dcuB Anaerobic C4-dicarboxylate transporter DcuB, Escherichia coli

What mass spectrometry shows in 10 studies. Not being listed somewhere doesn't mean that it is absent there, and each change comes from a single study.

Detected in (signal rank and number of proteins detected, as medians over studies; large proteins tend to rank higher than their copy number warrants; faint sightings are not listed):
- biofilm  #1200 of 2400 (1 study)
- cultured cells  #1300 of 2600 (6 studies, 250 to 1800)
- cultured cells (Escherichia coli with Escherichia phage hildybeyeler)  #1300 of 2400 (1 study)

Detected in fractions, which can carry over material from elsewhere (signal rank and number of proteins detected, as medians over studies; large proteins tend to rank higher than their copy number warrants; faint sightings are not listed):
- cultured cells, Tris/Triton X-100-soluble fraction  #180 of 820 (1 study)
- cultured cells, Tris/SDS-soluble fraction  #170 of 650 (1 study)

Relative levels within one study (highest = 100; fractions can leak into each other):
- fractions of cultured cells: Tris/SDS-soluble fraction 100, Tris/Triton X-100-soluble fraction 98

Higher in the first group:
- biofilms of Escherichia coli variant TMN_2 derived from strain Ec1655 vs biofilms of Escherichia coli strain Ec1655; TMN-selected variant TMN_2 vs parental strain, both water controls: 6.4-fold (n=4)

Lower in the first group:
- uropathogenic Escherichia coli CFT073 cells grown in MOPS glucose minimal medium; aerobic vs anaerobic growth, wild type: 31-fold (n=3)
- Escherichia coli K-12 MG1655 cells grown in Gutnick minimal medium and nitrogen-starved for 24 h; hfq deletion vs wild type: 1.9-fold (n=3)
- Escherichia coli ATCC 25922 grown to early stationary phase in Mueller-Hinton broth; nitroxoline-resistant mutant M1 vs wild type: 1.5-fold (n=4)
- Escherichia coli ATCC 25922 grown to early stationary phase in Mueller-Hinton broth; nitroxoline-resistant mutant M10 vs wild type: 2-fold (n=4)

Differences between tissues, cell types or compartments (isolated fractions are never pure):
- Escherichia coli K-12 MG1655 cells grown in LB to early stationary phase; Tris/Triton X-100-soluble fraction vs Tris-soluble fraction: quantified only in Triton-soluble (n=3)
- Escherichia coli K-12 MG1655 cells grown in LB to early stationary phase; Tris/SDS-soluble fraction vs Tris-soluble fraction: quantified only in SDS-soluble (n=3)